RASSF8 – Ras association domain-containing protein 8, Homo sapiens

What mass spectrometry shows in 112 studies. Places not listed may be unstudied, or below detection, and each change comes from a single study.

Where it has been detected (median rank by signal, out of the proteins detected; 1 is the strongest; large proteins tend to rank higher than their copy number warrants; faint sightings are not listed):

- iPSC-derived neural stem cells (Homo sapiens with Dengue virus) | rank 530 of 1500 (1 study)
- iPSC-derived neural stem cells | rank 640 of 1500 (1 study)
- iPSC-derived neural stem cells (Homo sapiens with Zika virus) | rank 660 of 1500 (1 study)
- iPSC-derived retinal pigment epithelium | rank 1700 of 7600 (1 study)
- MD55A3 cells | rank 2600 of 7700 (1 study)
- KURAMOCHI cells | rank 2100 of 5100 (1 study)
- soleus muscle | rank 2300 of 5800 (1 study)
- cultured breast cell line | rank 2500 of 6900 (1 study)
- NCI-H2030 cells | rank 2500 of 6200 (1 study)
- ES-2 cells | rank 2400 of 4800 (1 study)
- A2780 cells | rank 2500 of 4900 (1 study)
- SK-MEL-28 cells | rank 3900 of 11000 (1 study)
- PANC-1 cells | rank 3500 of 8600 (1 study)
- NCI-H292 cells | rank 2900 of 6000 (1 study)
- SK-MEL-2 cells | rank 3100 of 6600 (1 study)
- MIA PaCa-2 cells | rank 3100 of 6500 (2 studies, 2300 to 4000)
- JHOC-5 cells | rank 3200 of 6900 (2 studies, 2100 to 4300)
- kidney tubulointerstitium | rank 3200 of 6800 (1 study)
- kidney | rank 3200 of 6400 (1 study)
- retinal pigment epithelium | rank 3400 of 7100 (1 study)
- bone marrow mesenchymal stem cells | rank 3400 of 7100 (1 study)
- renal proximal tubular epithelial cells (Homo sapiens with BK polyomavirus) | rank 3300 of 6400 (1 study)
- A375 cells | rank 3500 of 7100 (6 studies, 3000 to 4700)
- SK-OV-3 cells | rank 2900 of 4900 (1 study)
- renal proximal tubular epithelial cells | rank 3400 of 6400 (1 study)
- HFFF-TERT fibroblasts (Homo sapiens with human cytomegalovirus) | rank 3700 of 7300 (1 study)
- osteoblasts | rank 3700 of 7100 (1 study)
- fibroblasts (Homo sapiens with Human betaherpesvirus 5) | rank 3600 of 6900 (1 study)
- osteosarcoma cells | rank 3800 of 7100 (1 study)
- TIG-3 cells | rank 3700 of 6700 (1 study)
- embryoid bodies | rank 3900 of 7200 (1 study)
- fibroblasts | rank 3900 of 7200 (2 studies, 3400 to 4500)
- HFFF-TERT fibroblasts (Homo sapiens with Human betaherpesvirus 5) | rank 4100 of 7800 (1 study)
- HFFF-TERT fibroblasts | rank 3900 of 7000 (1 study)
- foreskin fibroblasts | rank 4000 of 7200 (1 study)
- PC-3 cells | rank 4100 of 7500 (3 studies, 3800 to 4900)
- A375R cells | rank 3600 of 5600 (1 study)
- Flp-In T-REx 293 cells | rank 4400 of 8300 (1 study)
- LPS141 cells | rank 3900 of 6600 (1 study)
- IGROV1 cells | rank 3500 of 5200 (1 study)
- T24 cells | rank 4300 of 7700 (2 studies, 3800 to 4900)
- HT-1080 cells | rank 4500 of 8500 (2 studies, 4300 to 4800)
- giant cell tumor of bone cells | rank 4200 of 7000 (1 study)
- PEO1 cells | rank 4000 of 6300 (1 study)
- ARPE-19 cells | rank 4600 of 8300 (1 study)
- K029A cells | rank 4100 of 6600 (1 study)
- 1321N1 cells | rank 5300 of 11000 (1 study)
- HEK293 cells | rank 4600 of 8100 (5 studies, 3600 to 5400)
- articular chondrocytes | rank 4400 of 7200 (1 study)
- SH-SY5Y cells | rank 4900 of 8900 (4 studies, 3500 to 6600)
- SU.86.86 cells | rank 4600 of 7900 (1 study)
- dermal fibroblasts | rank 4000 of 5900 (5 studies, 1600 to 4500)
- 1BR3-hTERT cells | rank 4500 of 7400 (1 study)
- HCT116 cells | rank 5000 of 9000 (1 study)
- mesangial cells | rank 4500 of 6800 (1 study)
- IMR-90 cells | rank 5100 of 8500 (1 study)
- U2OS cells | rank 5200 of 8700 (2 studies, 4900 to 5500)
- Huh7 cells | rank 5500 of 9500 (2 studies, 3900 to 7100)
- induced pluripotent stem cells | rank 4800 of 7200 (1 study)
- hTERT RPE-1 cells | rank 5000 of 7800 (2 studies, 4600 to 5400)
- WM239A cells | rank 4800 of 7100 (1 study)
- iPSC-derived cardiomyocytes | rank 5300 of 8600 (2 studies, 3800 to 6900)
- hESC-derived organoids | rank 4900 of 7200 (1 study)
- SW480 cells | rank 5500 of 8800 (2 studies, 4900 to 6100)
- trophectoderm-like cells | rank 5600 of 8600 (1 study)
- lymphoma cell lines | rank 5800 of 9100 (1 study)
- embryonic stem cells | rank 5800 of 8900 (1 study)
- D283 Med cells | rank 6000 of 9600 (1 study)
- endothelial colony forming cells | rank 5600 of 8300 (1 study)
- SK-MEL-147 cells | rank 5500 of 8000 (1 study)
- kidney tubular epithelial cells | rank 6100 of 9200 (1 study)
- HEK293T cells | rank 6100 of 9000 (4 studies, 2700 to 6900)
- PSN1 cells | rank 6100 of 8900 (1 study)
- LS180 cells | rank 6800 of 11000 (1 study)

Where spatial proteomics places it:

- cytosol, including cytoskeleton | HCC827 cells
- plasma membrane | HEK293 cells

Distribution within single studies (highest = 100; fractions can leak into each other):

- biliary tract cancer cell lines 100, skin cancer cell lines 37, kidney cancer cell lines 36, thyroid cancer cells 30, down to large intestine cancer cell lines 9
- BT-549 cells 100, HCC1937 cells 57, HCC1569 cells 52, MCF7 cells 47, down to LCC2 cells 24
- SUM149PT cells 100, BT-20 cells 81, HCC1143 cells 79, MDA-MB-157 cells 77, down to T47D cells 37
- BT-549 cells 100, MDA-MB-231 cells 53, HCC1937 cells 50, SUM185PE cells 47, down to MDA-MB-453 cells 34
- MOLT-17 cells 100, COG-LL-332h cells 38, MHH-CALL-4 cells 37, MHH-CALL-2 cells 33, down to KOPN-8 cells 8
- HLF cells 100, HLE cells 96, SNU-387 cells 82, Huh7 cells 72, down to HuH-6 cells 11
- NCI-H2030 cells 100, SK-MEL-2 cells 40, LPS141 cells 27, SK-MEL-147 cells 24, down to A431 cells 7
- HLF cells 100, HLE cells 96, SNU-387 cells 81, Huh7 cells 72, down to Huh-6 cells 11

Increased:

- embryoid bodies vs iPSCs, in embryoid bodies differentiated from human hi12 iPSCs vs human hi12 induced pluripotent stem cells: 1.6x (n=3)
- embryoid body differentiation vs undifferentiated stem cells, in embryoid bodies differentiated from human H9 embryonic stem cells vs human H9 embryonic stem cells: 1.4x (n=3)
- 5 µM FRB56 vs untreated, in patient-derived GNS166 glioma stem cells cultured as adherent neural stem cell cultures: 1.6x (n=4)
- narciclasine (24 h) vs DMSO, in human HMC3 microglial cells: 1.7x (n=3)
- day 4 of differentiation vs day 0 iPSCs, in human Ff-I01 iPSCs differentiated into hepatocyte-like cells in 2D culture: 3.5x (n=2)
- day 7 of differentiation vs day 0 iPSCs, in human Ff-I01 iPSCs differentiated into hepatocyte-like cells in 2D culture: 2.6x (n=3)
- day 9 of differentiation vs day 0 iPSCs, in human Ff-I01 iPSCs differentiated into hepatocyte-like cells in 2D culture: 2x (n=3)
- day 11 of differentiation vs day 0 iPSCs, in human Ff-I01 iPSCs differentiated into hepatocyte-like cells in 2D culture: 1.4x (n=3)
- PC3 prostate cancer cells vs benign RWPE-1 cells, both in MEM, in human PC3 prostate cancer cells vs human RWPE-1 benign prostate epithelial cells: quantified only in PC3 (n=3)
- ZNF217 knockout vs wild type, in human RC-K8 lymphoma cell clones: 3.2x (n=4)
- palbociclib alone (enlarged) vs palbociclib plus Torin1 for 6 days, in human RPE1 cells arrested in G1 with palbociclib: 1.6x (n=3)

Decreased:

- CR-1-31-B (10 nM, 36 h) vs DMSO, in human A375 melanoma cells: 1.7x (n=4)
- CR-1-31-B (10 nM, 36 h) vs DMSO, in BRAF-inhibitor-resistant human A375R melanoma cells selected with PLX4032: quantified only in A375R DMSO (n=4)
- auxin-induced UPF1 depletion (18 h) vs DMSO, in human HCT116 cells with auxin-inducible degron-tagged UPF1: 1.7x (n=5)
- auxin-induced UPF1 depletion (24 h) vs DMSO, in human HCT116 cells with auxin-inducible degron-tagged UPF1: 1.9x (n=4)
- induced hepatocytes vs iPSCs, both control, in induced hepatocytes differentiated from human iPSCs in culture vs human induced pluripotent stem cells: quantified only in iPSC control (n=5)
- day 7 of neuronal induction vs undifferentiated iPSCs, in human iPSC-derived cells carrying doxycycline-inducible NGN2, cultured feeder-free: 2.4x (n=3)
- day 14 of neuronal induction vs undifferentiated iPSCs, in human iPSC-derived cells carrying doxycycline-inducible NGN2, cultured feeder-free: 2.2x (n=3)
- iPSC 201B7 vs parental dermal fibroblasts, in human induced pluripotent stem cells 201B7 vs human dermal fibroblasts HDF1388 in culture: 3.2x (n=3)
- day 60 vs day 5 of maturation, cTnC D65A mutant, in human iPSC-derived cardiomyocytes: 6.4x (n=3)
- differentiation day 1 (24 h) vs proliferating myoblasts (day -1), in immortalized human KM155C25 skeletal muscle satellite cells: 1.3x (n=3)
- differentiation day 2 (48 h) vs proliferating myoblasts (day -1), in immortalized human KM155C25 skeletal muscle satellite cells: 1.4x (n=3)
- differentiation day 3 (72 h) vs proliferating myoblasts (day -1), in immortalized human KM155C25 skeletal muscle satellite cells: 1.4x (n=3)
- differentiation day 4 (96 h) vs proliferating myoblasts (day -1), in immortalized human KM155C25 skeletal muscle satellite cells: 1.3x (n=3)
- ALKAL2 with lorlatinib vs ALKAL2 alone, 24 h, in human NB1 neuroblastoma cells: 1.3x (n=2)
- day 8 vs day 0 of neuronal induction, 2D culture, in human ReNcell neural stem cells differentiated into neurons: 1.8x (n=2)
- day 3 vs day 0 of neuronal induction, 3D culture, in human ReNcell neural stem cells differentiated into neurons: 1.6x (n=2)
- day 18 vs day 0 of neuronal induction, 3D culture, in human ReNcell neural stem cells differentiated into neurons: 1.4x (n=2)
- rosiglitazone vs DMSO (8 days), in in vitro differentiated human SGBS adipocytes: 1.9x (n=3)
- 10 µM TBBPS vs DMSO (8 days), in in vitro differentiated human SGBS adipocytes: 2.2x (n=4)
- 10 µM TCBPS vs DMSO (8 days), in in vitro differentiated human SGBS adipocytes: 2.1x (n=4)
- differentiation for 10 days vs undifferentiated, wild type, in human SH-SY5Y neuroblastoma cells: 1.5x (n=3)
- CDS2 knockout vs control sgRNA, in human SK-MEL-2 melanoma cells: 1.8x (n=4)

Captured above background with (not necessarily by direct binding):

- miniTurbo-NEDD4-1 proximity labeling vs miniTurbo alone, in streptavidin pull-downs of biotinylated proteins from human T-REx Flp-In HEK293 cells expressing Flag-miniTurbo: 12x (n=2)
- PP1alpha pull-down vs GFP alone, in Strep-Tactin pull-downs from human HEK293 Flp-In T-REx cells stably expressing Strep-HA tagged bait proteins: 160x (n=3)
- LYN-miniTurbo pull-down vs GFP-miniTurbo, both DMSO, in streptavidin pull-downs of miniTurbo proximity labelling in human Flp-In T-REx 293 cells: 6.5x (n=3)
- GFP-NRBP1 pull-down vs wild-type cells (no GFP), untreated, in anti-GFP pull-downs from human HEK293 cells: 2.3x (n=5, technical repeats)
- YAP1 antibody IP in parental cells vs YAP1 antibody IP in YAP1 knockout cells, in endogenous immunopurifications from human HEK293A cells: 4.1x (n=3)
- miniTurbo-CSNK1G1 (30 min biotin) vs miniTurbo-V5 alone (60 min biotin), in streptavidin pull-downs from human HEK293T cells: quantified only in CK1γ1 bait (n=3)
- FLAG-YAP S127A pull-down vs GFP control pull-down, in anti-FLAG pull-downs from human umbilical vein endothelial cells (HUVECs) transduced with adenovirus: quantified only in YAP bait (n=3)
- BirA-YAP pull-down vs BirA empty, in streptavidin BioID pull-downs from human LX-2 hepatic stellate cells: quantified only in BirA-YAP (n=3)
- BirA-TAZ pull-down vs BirA empty, in streptavidin BioID pull-downs from human LX-2 hepatic stellate cells: quantified only in BirA-TAZ (n=3)
- MCAM-BirA*-HA pull-down vs Lyn11-BirA*-HA pull-down, in BioID streptavidin pull-downs from human melanoma cells: 2x (n=3)

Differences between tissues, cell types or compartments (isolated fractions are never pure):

- HepG2 cells vs PH5CH hepatocytes, in Homo sapiens: quantified only in PH5CH (n=3)
- KURAMOCHI vs CAOV3 cells, in Homo sapiens: quantified only in KURAMOCHI (n=6)

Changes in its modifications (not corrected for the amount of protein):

- S105 phosphorylation (Q8NHQ8): Prostetin (250 nM, 1 h) vs DMSO, both stimulated with bFGF, in human D425 medulloblastoma cells: 1.3x higher (n=3)
- S105 phosphorylation (Q8NHQ8): vvDD-IL2 vaccinia virus infection vs mock, in human PANC-1 pancreatic carcinoma cells: 1.3x lower (n=4)
- S129 phosphorylation (Q8NHQ8): cisplatin for 24 h vs untreated, V5-CT45 cells, in human OVCAR5 ovarian cancer cells: 2.4x lower (n=4)
- S129 phosphorylation (Q8NHQ8): 1 day vs 0 min of differentiation, in human pluripotent stem cells differentiating into cerebral organoids: 1.4x higher (n=4)
- S129 phosphorylation (Q8NHQ8): 4 days vs 0 min of differentiation, in human pluripotent stem cells differentiating into cerebral organoids: 2.7x higher (n=4)
- S129 phosphorylation (Q8NHQ8): 8 days vs 0 min of differentiation, in human pluripotent stem cells differentiating into cerebral organoids: 2.8x higher (n=4)
- S387 phosphorylation (Q8NHQ8): Prostetin (250 nM, 1 h) vs DMSO, both stimulated with bFGF, in human D425 medulloblastoma cells: 1.5x lower (n=3)
- S387 phosphorylation (Q8NHQ8): MRTX1257 (24 h) vs DMSO, in human NCI-H358 lung cancer cells: 1.4x lower (n=4)
- S387 phosphorylation (Q8NHQ8): cisplatin for 24 h vs untreated, V5-CT45 cells, in human OVCAR5 ovarian cancer cells: 2.8x lower (n=4)
- S387 phosphorylation (Q8NHQ8): okadaic acid vs untreated, in human retinal pigment epithelial cells: 1.3x higher (n=3)
- S387 phosphorylation (Q8NHQ8): kinase-dead DYRK1A(K188R)-SFB vs wild-type DYRK1A-SFB overexpression, in human RPE-1 retinal pigment epithelial cells: 1.6x higher (n=4)
- S387 phosphorylation (Q8NHQ8): 10 µM L41 (72 h) vs untreated, in human U251 glioblastoma cells: 1.7x lower (n=4)
- T131 phosphorylation (Q8NHQ8): 10% serum (10 min) vs untreated, in human BT-474 cells: 1.9x higher (n=4)
- T131 phosphorylation (Q8NHQ8): 10% serum (10 min) vs untreated, in human cardiac myocytes (HCM) in culture: 1.9x higher (n=4)
- T131 phosphorylation (Q8NHQ8): 10% serum (10 min) vs untreated, in human MIA PaCa-2 cells: 1.6x higher (n=4)
- T131 phosphorylation (Q8NHQ8): vvDD-IL2 vaccinia virus infection vs mock, in human PANC-1 pancreatic carcinoma cells: 1.5x higher (n=4)
- T131 phosphorylation (Q8NHQ8): 4 days vs 0 min of differentiation, in human pluripotent stem cells differentiating into cerebral organoids: 1.7x higher (n=4)
- T131 phosphorylation (Q8NHQ8): 8 days vs 0 min of differentiation, in human pluripotent stem cells differentiating into cerebral organoids: 1.6x higher (n=4)